**Rattus norvegicus Macroh2a2, Core histone macro-H2A**

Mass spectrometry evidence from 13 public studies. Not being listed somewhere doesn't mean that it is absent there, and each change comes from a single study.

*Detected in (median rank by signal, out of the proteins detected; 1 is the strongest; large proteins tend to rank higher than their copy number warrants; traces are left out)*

lung: rank 500 of 5100 (1 study)
bone marrow mesenchymal stromal cells: rank 1000 of 7300 (1 study)
atrial cardiomyocytes: rank 940 of 4400 (1 study)
cerebellum molecular layer: rank 1200 of 5100 (1 study)
glomerulus: rank 1400 of 6200 (1 study)
skeletal muscle: rank 1100 of 3400 (1 study)
brain: rank 1500 of 5400 (2 studies, 1400 to 1600)
kidney: rank 1700 of 6500 (2 studies, 1300 to 2000)
testis: rank 1500 of 5600 (1 study)
submandibular gland: rank 1700 of 4700 (1 study)
hippocampus: rank 2300 of 8500 (2 studies, 1400 to 3100)
trigeminal ganglion: rank 2200 of 4800 (1 study)
cerebellar white matter: rank 2300 of 4900 (1 study)
kidney tubules: rank 2600 of 5900 (1 study)
prostate: rank 2300 of 3900 (1 study)

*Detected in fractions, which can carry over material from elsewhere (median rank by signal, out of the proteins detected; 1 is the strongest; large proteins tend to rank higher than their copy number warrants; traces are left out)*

forebrain, nucleus: rank 21 of 850 (1 study)

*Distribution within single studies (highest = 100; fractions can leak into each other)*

lung 100, skeletal muscle 39, kidney 39, testis 27

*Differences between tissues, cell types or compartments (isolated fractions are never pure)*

tubules vs glomeruli, after ex vivo perifusion — Rattus norvegicus — 3.5x lower (n=3)
lung vs kidney — Rattus norvegicus — 2.4x higher (n=4)